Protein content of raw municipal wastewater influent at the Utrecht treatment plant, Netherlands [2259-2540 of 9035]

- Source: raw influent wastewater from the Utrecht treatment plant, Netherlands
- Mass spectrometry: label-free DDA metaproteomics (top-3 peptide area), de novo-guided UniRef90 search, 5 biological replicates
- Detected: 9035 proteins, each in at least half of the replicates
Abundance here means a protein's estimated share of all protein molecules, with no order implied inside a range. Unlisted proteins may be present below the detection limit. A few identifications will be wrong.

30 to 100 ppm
A0A099BTQ3 (Chaperone protein DnaK); A0A0E0L4A9 (Protein kinase domain-containing protein) from Oryza punctata; A0A142X574 (Glyceraldehyde-3-phosphate dehydrogenase); A0A1Y4F959 (30S ribosomal protein S1); A0A1Y4FE88 (Probable phosphoketolase); A0A1Y4RP11 (ABC transporter substrate-binding protein); A0A241VBT7 (OmpA-like domain-containing protein); A0A2G6VTP7 (Outer membrane protein OmpA-like peptidoglycan-associated protein); A0A2U1C5I1 (Amino acid/amide ABC transporter substrate-binding protein (HAAT family)); A0A354D3V1 (Flagellin); A0A374DP52 (SipW-cognate class signal peptide); A0A3A8FR84 (NADH-quinone oxidoreductase).
A0A3B9D4S4 (Flagellin); A0A3C0P0Y1 (Glutamine synthetase); A0A3D2TX82 (Leucine-rich repeat domain-containing protein); A0A3R6N164 (Pyruvate:ferredoxin oxidoreductase); A0A3S0DD15 (Glutamine synthetase); A0A494T3T9 (DUF945 domain-containing protein); A0A494TBL6 (D-3-phosphoglycerate dehydrogenase); A0A5C7KAP0 (Porin); A0A5C9CQL2 (Chaperonin GroEL); A0A5Q0TXE5 (Chaperonin Cpn60); A0A6N8H338 (Sugar kinase); A0A6P2G0L6 (Metapyrocatechase).
A0A7X7B376 (Multifunctional fusion protein); A0A7Y5HW30 (C-type cytochrome); A0A812KN07 (Tuf protein); A0A924V146 (Isocitrate lyase); A0A928LWC2 (Formate--tetrahydrofolate ligase); A0A9D9VS88 (60 kDa chaperonin); A0AA43I5I7 (Fructose-bisphosphate aldolase class II); ABHD14A-ACY1 (N-acyl-aliphatic-L-amino acid amidohydrolase) [A0A1B0GVA5] from Homo sapiens; acs (Acetyl-coenzyme A synthetase) [A0A6C2CN88] from Zoogloea oleivorans; ACY1 (Aminoacylase-1) [Q03154] from Homo sapiens; AF77_03740 (Cytochrome oxidase subunit I) [A0A837JCU2] from Aliarcobacter butzleri; aprBG (AprBG) [S5VEF0] from Alkalicoccobacillus gibsonii.
argG (Argininosuccinate synthase) [A4SIM5] from Aeromonas salmonicida; ASUIS_1927 (Cytochrome c oxidase CcoNOPQ cbb3-type subunit I) [A0AAD0WR40] from Arcobacter suis; B4DPC3 (N-acyl-aliphatic-L-amino acid amidohydrolase) from Homo sapiens; bioB (Biotin synthase) [A0A363CZD8] from Arcobacter caeni; C3729_08530 (SusE outer membrane protein domain-containing protein) [A0A2S7I4E6] from Cloacibacterium normanense; C3729_09295 (OmpA-like domain-containing protein) [A0A2S7I3N8] from Cloacibacterium normanense; ccoN (Cytochrome c oxidase CcoNOPQ cbb3-type subunit I) [A0AAD0WRM1] from Arcobacter suis; ccoN (Cytochrome c oxidase cbb3-type subunit I) [A8EWH5] from Aliarcobacter butzleri; CE91St7_14440 (Cell surface protein) [A0A076IHI4] from Phocaeicola dorei; CEACAM5 (CEA cell adhesion molecule 5) [G3S054] from Gorilla gorilla; cheV (Chemotaxis protein CheV) [A0A1C0B6H0] from Aliarcobacter thereius; CJ668_04130 (D-3-phosphoglycerate dehydrogenase) [A0A2S9TPM4] from Aliarcobacter cryaerophilus.
CJ668_04270 (Flagellar biosynthesis protein FliW) [A0A2S9TPQ7] from Aliarcobacter cryaerophilus; CJ668_09890 (FAD/FMN-containing dehydrogenase) [A0A2S9TB46] from Aliarcobacter cryaerophilus; CJ669_04870 (D-3-phosphoglycerate dehydrogenase) [A0A2S9SNC6] from Aliarcobacter cryaerophilus; CJ669_07895 (FAD/FMN-containing dehydrogenase) [A0A2S9SLL7] from Aliarcobacter cryaerophilus; CJ670_00470 (FAD/FMN-containing dehydrogenase) [A0A2S9TJ20] from Aliarcobacter cryaerophilus; CJ670_03665 (D-3-phosphoglycerate dehydrogenase) [A0A2S9TH38] from Aliarcobacter cryaerophilus; CJ673_02905 (Sulfurtransferase) [A0A2S9TAI5] from Aliarcobacter cryaerophilus; CK5_32700 (L-fucose isomerase and related proteins) [D4LUL7] from Blautia obeum; CK820_G0052183 (HSPB1 isoform 3) [A0A2J8PX30] from Pan troglodytes; COL1A1 (Collagen alpha-1(I) chain) [P02457] from Gallus gallus; crr (PTS system glucose-specific EIIA component) [P0A284] from Salmonella typhi; crr_2 (Glucose-specific phosphotransferase enzyme IIA component) [A0A3E2A059] from Leclercia adecarboxylata.
CRU90_00610 (PQQ-dependent dehydrogenase methanol/ethanol family) [A0A4Q0ZIG9] from Arcobacter cloacae; CRU90_01735 (Aspartate aminotransferase) [A0A4Q0ZNK7] from Arcobacter cloacae; CRU91_03055 (Chemotaxis protein CheV) [A0A366MTM3] from Aliarcobacter vitoriensis; cspV (Cold shock protein CspV) [A0A199XR02] from Flavobacterium succinicans; Cycma_4984 (Phosphoglucomutase/phosphomannomutase alpha/beta/alpha domain I) [G0J7Z9] from Cyclobacterium marinum; dapA (4-hydroxy-tetrahydrodipicolinate synthase) [A0A2S9SP42] from Aliarcobacter cryaerophilus; dapA (4-hydroxy-tetrahydrodipicolinate synthase) [A0A1E5UGE0] from Cloacibacterium normanense; dapD (2 3 4 5-tetrahydropyridine-2 6-dicarboxylate N-succinyltransferase) [A0A378R2U3] from Moraxella caprae; DFR34_10922 (Putative porin) [A0A318KM27] from Rivihabitans pingtungensis; DN069_03325 (Cold-shock protein) [A0A2X0ITW4] from Streptacidiphilus pinicola; DW105_08360 (Carboxypeptidase regulatory-like domain protein) [A0A174R2Q2] from Phocaeicola vulgatus; DWW04_03725 (Cell surface protein) [A0A412ZJI3] from Phocaeicola dorei.
DXC61_00165 (Uncharacterized protein) [A0AA92T0R4] from Segatella copri; eno (Enolase) [B7GTK2] from Bifidobacterium longum; EUBREC_0736 (Electron transfer flavoprotein small subunit) [C4ZEK6] from Agathobacter rectalis; F2Y61_08575 (Cell surface protein) [A0A1Y4PGU5] from Phocaeicola dorei; F7D73_08595 (DUF4988 domain-containing protein) [A0A6G1U1V3] from Segatella copri; F7D73_12030 (TonB-dependent receptor) [A0A6G1U3Q6] from Segatella copri; F994_01611 (OmpA-like domain-containing protein) [N8Q9X2] from Acinetobacter bohemicus; FHS24_001856 (Long-chain fatty acid transport protein) [A0A839TD19] from Psychrobacter luti; fliW (Flagellar assembly protein FliW) [A0A7G9LNY3] from Aliarcobacter cryaerophilus; fliW (Flagellar assembly protein FliW) [A0AA96DWG0] from Arcobacter sp. AZ-2023; frdA (succinate dehydrogenase) [A0A6M8EWS7] from Arcobacter acticola; fusA (Elongation factor G) [V2Y2Z7] from Catonella morbi.
FYJ72_09625 (Winged helix-turn-helix domain-containing protein) [A0A6I2TVX0] from Segatella copri; G2HY10 (Phosphoribosylformylglycinamidine synthase subunit PurL); G3580_06815 (OmpA family protein) [A0A6C1B1Y9] from Nitrogeniibacter mangrovi; gap (Glyceraldehyde-3-phosphate dehydrogenase) [C0EAZ0] from [Clostridium] methylpentosum; gap (Glyceraldehyde-3-phosphate dehydrogenase) [A0A2U8QXH8] from Flavobacterium sediminis; gap (Glyceraldehyde-3-phosphate dehydrogenase) [A0A2P6MH24] from Alkalicoccus urumqiensis; GGR06_002637 (D-3-phosphoglycerate dehydrogenase) [A0A840D1Z8] from Bacteroides reticulotermitis; GHO27_26225 (Alpha/beta fold hydrolase) [A0A6L5I1L0] from Pseudomonas helleri; glpK (Glycerol kinase) [A0A1E5UFN5] from Cloacibacterium normanense; GLUA2 (11-S seed storage protein plant) [A0A251TAA6] from Helianthus annuus; groEL (Chaperonin GroEL) [C4LCA2] from Tolumonas auensis; Gy5 (Glycinin) [Q39922] from Glycine soja.
gyrA (DNA gyrase subunit A) [A0AA96DWF4] from Arcobacter sp. AZ-2023; gyrA (DNA gyrase subunit A) [A0A7G9LQ11] from Aliarcobacter cryaerophilus; H2G1T5 (Small ribosomal subunit protein bS6); H9890_10500 (Enoyl-CoA hydratase/isomerase family protein) [A0A9D1TXA6] from Candidatus Faecalibacterium intestinigallinarum; H9Q76_03335 (Carbohydrate ABC transporter substrate-binding protein) [A0A7G9FP54] from Wujia chipingensis; HannXRQ_Chr12g0380361 (11-S seed storage protein plant) [A0A251T566] from Helianthus annuus; HMPREF1065_02575 (DUF4988 domain-containing protein) [I9FUS3] from Phocaeicola dorei; HMPREF1534_03937 (Cell surface protein) [U6R925] from Phocaeicola massiliensis; HMPREF9123_0304 (Type IV pilin structural subunit) [F2B9A1] from Neisseria bacilliformis; HMPREF9151_01072 (Glutamate dehydrogenase) [L1NCH3] from Hoylesella saccharolytica; HOO34_09200 (NADH-quinone oxidoreductase subunit D) [A0A7G9LME3] from Aliarcobacter cryaerophilus; HOO34_11235 (FAD/FMN-containing dehydrogenase) [A0A7G9LNG5] from Aliarcobacter cryaerophilus.
HSPB1 (Heat shock protein family B (small) member 1) [A0A6Q8PFE7] from Homo sapiens; HSPB1 (Heat shock protein beta-1) [A0A2J8XU95] from Pongo abelii; JCM15093_659 (D-3-phosphoglycerate dehydrogenase) [A0A069CYC8] from Bacteroides graminisolvens; JEQ12_007564 (THAP-type domain-containing protein) [A0A836CVE0] from Ovis aries; KRT77 (Keratin, type II cytoskeletal 1b) [Q7Z794] from Homo sapiens; lipO (Lipoprotein lplA) [A0A173UFQ8] from Faecalibacterium prausnitzii; LOC101124577 (IF rod domain-containing protein) [G3RN40] from Gorilla gorilla; LOC104984835 (Tubulin alpha chain) [A0A6P3H227] from Bison bison; lpdA (Dihydrolipoyl dehydrogenase) [A0A5C7A510] from Psychrobacter frigidicola; LSO58_09690 (Aldehyde dehydrogenase family protein) [A0A3F3LD73] from Acinetobacter ursingii; malP (Alpha-1 4 glucan phosphorylase) [A4SN67] from Aeromonas salmonicida; NGX11_00905 (Flagellar assembly protein FliW) [A0AA46S1J9] from Aliarcobacter cryaerophilus.
NGX11_10695 (FAD/FMN-containing dehydrogenase) [A0AA46N8U8] from Aliarcobacter cryaerophilus; nuoG (NADH-quinone oxidoreductase) [D0SBB3] from Acinetobacter johnsonii; Os05g0499100 (19 kDa globulin) [P29835] from Oryza sativa; P80026 (Parvalbumin, muscle) from Gallus gallus; P80356 (Avenin-3) from Avena sativa; PRDX1 (Peroxiredoxin-1) [Q06830] from Homo sapiens; pta (Phosphate acetyltransferase) [D1PCD4] from Segatella copri; purC (Phosphoribosylaminoimidazole-succinocarboxamide synthase) [E2ZKE7] from Faecalibacterium cf.; purL (Phosphoribosylformylglycinamidine synthase subunit PurL) [A0A1C0B7R7] from Aliarcobacter thereius; Q9XHP1 (2S seed storage protein 1) from Sesamum indicum; R5DNM8 (LPXTG-motif cell wall anchor domain protein); R5JPV2 (Phosphoenolpyruvate carboxykinase (ATP)).
R6CR16 (Peptidyl-prolyl cis-trans isomerase); R6LRP7 (Uncharacterized protein); R6YPL0 (Fumarate reductase iron-sulfur protein); R6ZLH3 (Uncharacterized protein); RBATCC27255_01962 (Uncharacterized protein) [A0A2N0UHY1] from Ruminococcus bromii; rbcL (Ribulose bisphosphate carboxylase large chain) [A0A1V0IJL9] from Leucosidea sericea; rbcL (Ribulose bisphosphate carboxylase large chain) [A0A8K1Y190] from Spiraea splendens; rbcL (Ribulose bisphosphate carboxylase large chain) [A0A7L8XJ55] from Rosa xanthina; RJG51_07020 (FAD/FMN-containing dehydrogenase) [A0AA96CNW0] from Arcobacter sp. AZ-2023; RJG54_11550 (FAD/FMN-containing dehydrogenase) [A0AA96IGS3] from Arcobacter sp. AZ-2023; RJG58_01815 (FAD/FMN-containing dehydrogenase) [A0AA96DDN1] from Arcobacter sp. AZ-2023; RMQ66_06130 (FAD/FMN-containing dehydrogenase) [A0AA96DXB5] from Arcobacter sp. AZ-2023.
rplB (Large ribosomal subunit protein uL2) [A0A143YW38] from Trichococcus ilyis; rplB (Large ribosomal subunit protein uL18c) [A0A812SBE4] from Symbiodinium necroappetens; rplC (Large ribosomal subunit protein uL3) [A0A0S2SI19] from Aeromonas schubertii; rplJ (Large ribosomal subunit protein uL10) [C4LBV4] from Tolumonas auensis; rplK (Large ribosomal subunit protein uL11) [Q6FF94] from Acinetobacter baylyi; rplL (Large ribosomal subunit protein bL12) [Q6FF91] from Acinetobacter baylyi; rplL (Large ribosomal subunit protein bL12) [A0A1M5KC28] from Flavobacterium micromati; rplM (Large ribosomal subunit protein uL13) [Q87WW7] from Pseudomonas syringae; rplR (Large ribosomal subunit protein uL18) [A0A2K0LKB6] from Aeromonas caviae; rplS (Large ribosomal subunit protein bL19) [D4K498] from Faecalibacterium prausnitzii; rpmC (Large ribosomal subunit protein uL29) [A0A4Y4CW96] from Zoogloea ramigera; rpsA (30S ribosomal protein S1) [A0A8J3AHV1] from Galliscardovia ingluviei.
rpsA (30S ribosomal protein S1) [A0A087AQK9] from Bifidobacterium pullorum; rpsA (30S ribosomal protein S1) [A0A4Y4CPB5] from Zoogloea ramigera; rpsF (Small ribosomal subunit protein bS6) [A0AA50KKW5] from Oceanimonas pelagia; rpsH (Small ribosomal subunit protein uS8) [A0AA96CLB1] from Arcobacter sp. AZ-2023; rpsH (Small ribosomal subunit protein uS8) [A6LEH7] from Parabacteroides distasonis; rpsK (Small ribosomal subunit protein uS11) [Q6F7T5] from Acinetobacter baylyi; rpsO (Small ribosomal subunit protein uS15) [A0A0D0IVE0] from Prevotella pectinovora; rpsO (Small ribosomal subunit protein uS15) [E7RPV6] from Hoylesella oralis; SAMN02745977_01697 (Dissimilatory nitrite reductase (NO-forming) cytochrome cd1 type apoprotein) [A0A1H8I4R4] from Brachymonas denitrificans; serA (D-3-phosphoglycerate dehydrogenase) [A0AA96DBD7] from Arcobacter sp. AZ-2023; serA (Alpha-ketoglutarate reductase / D-3-phosphoglycerate dehydrogenase) [A0AAD0QKF6] from Aliarcobacter trophiarum; SLURP1 (Secreted Ly-6/uPAR-related protein 1) [P55000] from Homo sapiens.
sspA (Stringent starvation protein A) [A0A0T6TL53] from Aeromonas veronii; ST44_04900 (Racemase) [A0A0D0HDQ4] from Prevotella pectinovora; tee6_1 (Isopeptide-forming domain-containing fimbrial protein) [A0A173RIF6] from Agathobacter rectalis; thl (Acetyl-CoA acetyltransferase) [A0A810Q8C2] from Vescimonas coprocola; TPAS_2475 (Six-hairpin glycosidase) [A0A1W1II95] from Trichococcus pasteurii; tpiA (Triosephosphate isomerase) [A0A143YWW9] from Trichococcus ilyis; tsf (Elongation factor Ts) [A0A1E5UDU1] from Cloacibacterium normanense; TTN (Connectin) [A6BM71] from Gallus gallus; TUBA3C (Tubulin alpha-3C chain) [P0DPH7] from Homo sapiens; TUBA3D (Tubulin alpha-3D chain) [P0DPH8] from Homo sapiens; TUBA3E (Tubulin alpha-3E chain) [Q6PEY2] from Homo sapiens; tuf (Elongation factor Tu chloroplastic) [A0A813ADA4] from Symbiodinium necroappetens.
tufA (Elongation factor Tu chloroplastic) [A0A812UUP3] from Symbiodinium natans; tufB (Elongation factor Tu chloroplastic) [A0A1Q9CNF2] from Symbiodinium microadriaticum; typA (GTP-binding protein TypA) [A0AAD0TV32] from Aliarcobacter cryaerophilus; U2CH25 (Periplasmic binding protein domain-containing protein); ugpC (Sugar ABC transporter ATP-binding protein) [A0A0D8IXE1] from Ruthenibacterium lactatiformans; UniRef100_UPI00036FB153 (30S ribosomal protein S6); UniRef100_UPI0003A4D20A (tetratricopeptide repeat protein); UniRef100_UPI00046D8DD1 (50S ribosomal protein L18); UniRef100_UPI000824847C (DNA gyrase subunit A); UniRef100_UPI0008259283 (phosphoglycerate dehydrogenase); UniRef100_UPI000825D823 (hypothetical protein); UniRef100_UPI000825FB09 (phosphoglycerate dehydrogenase).
UniRef100_UPI00082672A1 (phosphoglycerate dehydrogenase); UniRef100_UPI00082AE672 (phosphoglycerate dehydrogenase); UniRef100_UPI00082B4118 (hypothetical protein); UniRef100_UPI0009291214 (50S ribosomal protein L18); UniRef100_UPI000B9AE30F (50S ribosomal protein L18); UniRef100_UPI000D014DCA (phosphoglycerate dehydrogenase); UniRef100_UPI000D3E3E0B (30S ribosomal protein S6); UniRef100_UPI00112F2769 (hypothetical protein); UniRef100_UPI00112F2E70 (DNA gyrase subunit A); UniRef100_UPI00112F454C (flagellar assembly protein FliW); UniRef100_UPI00112F5A93 (phosphoglycerate dehydrogenase); UniRef100_UPI0011DF1C08 (phosphoglycerate dehydrogenase).
UniRef100_UPI0013DDEE7A (hypothetical protein); UniRef100_UPI0015E1E168 (maltoporin); UniRef100_UPI00164AD8D6 (phosphoglycerate dehydrogenase); UniRef100_UPI00164CA9A4 (hypothetical protein); UniRef100_UPI00189C4A09 (hypothetical protein); UniRef100_UPI001AE0BDCA (maltoporin); UniRef100_UPI001B32625B (50S ribosomal protein L18); UniRef100_UPI001F242EAE (hypothetical protein); UniRef100_UPI0021B1AA1D (hypothetical protein); UniRef100_UPI0021B28B6A (DNA gyrase subunit A); UniRef100_UPI0021B2ACC8 (hypothetical protein); UniRef100_UPI0021B432A8 (hypothetical protein).
UniRef100_UPI0021B43B7E (flagellar assembly protein FliW); UniRef100_UPI0021B44665 (phosphoglycerate dehydrogenase); UniRef100_UPI0021B52C17 (phosphoglycerate dehydrogenase); UniRef100_UPI0021B556FE (phosphoglycerate dehydrogenase); UniRef100_UPI0021B56265 (DNA gyrase subunit A); UniRef100_UPI0021B5C4DF (hypothetical protein); UniRef100_UPI0021B5F264 (hypothetical protein); UniRef100_UPI0021B5F7A3 (flagellar assembly protein FliW); UniRef100_UPI0021B5F9BF (hypothetical protein); UniRef100_UPI0021B5FE35 (phosphoglycerate dehydrogenase); UniRef100_UPI0021B603FD (DNA gyrase subunit A); UniRef100_UPI0021B60E44 (phosphoglycerate dehydrogenase).
UniRef100_UPI0021B60EA5 (phosphoglycerate dehydrogenase); UniRef100_UPI0021B624F7 (hypothetical protein); UniRef100_UPI0021B63356 (hypothetical protein); UniRef100_UPI0021B6BF61 (flagellar assembly protein FliW); UniRef100_UPI00223F8CF2 (50S ribosomal protein L18); UniRef100_UPI00227C3F35 (50S ribosomal protein L18); UniRef100_UPI00293026D2 (alkyl hydroperoxide reductase subunit C); UniRef100_UPI00295553E8 (outer membrane beta-barrel protein); UniRef100_UPI0029C09693 (maltoporin); UniRef100_UPI002A748800 (major outer membrane protein); UniRef90_UPI00046AF0F1 (pyruvate phosphate dikinase); UniRef90_UPI00071AFB04 (Secreted Ly-6/uPAR-related protein 1).
UniRef90_UPI0008462C65 (tubulin alpha-3 chain isoform X2); UniRef90_UPI0009A49B80 (50S ribosomal protein L29); UniRef90_UPI000A41D5FC (fimbrial protein); UniRef90_UPI000AEFDF0A (50S ribosomal protein L2); UniRef90_UPI000D3E3E0B (30S ribosomal protein S6); UniRef90_UPI000F78E767 (hypothetical protein); UniRef90_UPI00128E1E2F (transcription termination factor NusA); UniRef90_UPI001310BC69 (TonB-dependent receptor); UniRef90_UPI00138F3A67 (porin); UniRef90_UPI0013B07DA1 (superoxide dismutase); UniRef90_UPI0013D84F06 (phosphoribosylaminoimidazolesuccinocarboxamide synthase); UniRef90_UPI00145C577E (amino acid ABC transporter substrate-binding protein).
UniRef90_UPI0015D21FC3 (NADH-quinone oxidoreductase subunit NuoG); UniRef90_UPI0015E1E168 (maltoporin); UniRef90_UPI0018E86A18 (hypothetical protein); UniRef90_UPI001BCF2904 (50S ribosomal protein L1); UniRef90_UPI001C0E20A5 (flagellin); UniRef90_UPI001EDF2BF7 (ribulose-1 5-bisphosphate carboxylase/oxygenase large subunit); UniRef90_UPI001F12C5A7 (ribulose-1 5-bisphosphate carboxylase/oxygenase large subunit); UniRef90_UPI001FAE9987 (xylose isomerase); UniRef90_UPI001FAEC03C (50S ribosomal protein L1); UniRef90_UPI00200A5200 (50S ribosomal protein L7/L12); UniRef90_UPI0021B4B31F (HAMP domain-containing methyl-accepting chemotaxis protein); UniRef90_UPI0021F6AB0B (acyl-CoA dehydrogenase family protein).
UniRef90_UPI00234F376E (polyribonucleotide nucleotidyltransferase); UniRef90_UPI002353CDBB (50S ribosomal protein L13); UniRef90_UPI00237E794F (TonB-dependent receptor plug domain-containing protein); UniRef90_UPI00242BC6C8 (phosphoribosylaminoimidazolecarboxamide formyltransferase); UniRef90_UPI00242D361C (hypothetical protein); UniRef90_UPI00244C016E (porin); UniRef90_UPI00258069CA (type I glutamate--ammonia ligase); UniRef90_UPI00261CA010 (porin); UniRef90_UPI002628081D (porin); UniRef90_UPI0026328F5B (porin); UniRef90_UPI0026F14AA0 (hypothetical protein); UniRef90_UPI00273AEB71 (YadA-like family protein).
UniRef90_UPI0027D2B47D (EF-Tu/IF-2/RF-3 family GTPase); UniRef90_UPI002A748800 (major outer membrane protein); UniRef90_UPI002AAAB4FC (TonB-dependent receptor); UniRef90_UPI002ABB7414 (porin); UniRef90_UPI002ABBDCD7 (porin); ZRA01_17370 (2-keto-4-pentenoate hydratase) [A0A4Y4CW21] from Zoogloea ramigera.